## Zea mays Carboxypeptidase (LOC103630156)

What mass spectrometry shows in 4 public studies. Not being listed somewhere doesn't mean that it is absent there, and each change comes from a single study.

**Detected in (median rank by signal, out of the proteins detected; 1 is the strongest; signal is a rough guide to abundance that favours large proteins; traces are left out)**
leaf | #510 of 1500 (2 studies, 280 to 750)
root | #1100 of 2200 (1 study)

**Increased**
low nitrogen (10% N) vs high nitrogen (100% N) — leaves of popcorn inbred line P2 (high nitrogen use efficiency) at V6 stage — 2× (n=3)
live vs autoclaved Andropogon inoculum, both under drought — roots of greenhouse-grown maize plants inoculated with Andropogon virginicus soil rhizobiota — 2.4× (n=3)
live vs autoclaved Andropogon inoculum, both under ambient moisture — roots of greenhouse-grown maize plants inoculated with Andropogon virginicus soil rhizobiota — 4.5× (n=3)